## Oryza sativa LOC_Os03g38970 (Expressed protein)

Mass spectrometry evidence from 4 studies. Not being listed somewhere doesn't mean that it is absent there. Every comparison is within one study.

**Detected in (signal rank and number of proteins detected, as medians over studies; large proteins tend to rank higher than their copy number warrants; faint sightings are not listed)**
- cultured cells	#470 of 1900 (1 study)
- leaf (Oryza sativa with Magnaporthe oryzae)	#800 of 2300 (1 study)
- leaf	#1100 of 4500 (2 studies, 860 to 1400)
- anther	#1100 of 1700 (1 study)